# FAM207A, Protein FAM207A in Homo sapiens

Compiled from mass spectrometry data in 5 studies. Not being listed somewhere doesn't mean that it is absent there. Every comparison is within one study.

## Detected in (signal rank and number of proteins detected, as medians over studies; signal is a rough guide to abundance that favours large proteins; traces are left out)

- HEK293T cells (Homo sapiens with Human immunodeficiency virus 1)  #470 of 880 (1 study)
- brain microvascular endothelial cells  #3100 of 5100 (2 studies, 2900 to 3300)
- NALM-6 cells  #4100 of 8100 (1 study)
- K562 cells  #4200 of 8100 (1 study)

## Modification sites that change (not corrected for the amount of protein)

- T34 phosphorylation (C9JJU7): DYRK1A(WT)-SFB overexpression vs parental [human RPE-1 retinal pigment epithelial cells]: 1.8x lower (n=4)
- T34 phosphorylation (C9JJU7): kinase-dead DYRK1A(K188R)-SFB vs wild-type DYRK1A-SFB overexpression [human RPE-1 retinal pigment epithelial cells]: 1.8x higher (n=4)